## TG 24:0_18:1_18:2

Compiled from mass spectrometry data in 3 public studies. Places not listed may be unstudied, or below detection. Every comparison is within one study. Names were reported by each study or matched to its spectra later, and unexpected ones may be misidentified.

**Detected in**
bulb (Allium sativum)  1 study
whole body (Haemonchus contortus)  1 study
kidney (Mus musculus)  1 study
fruit (Solanum lycopersicum)  1 study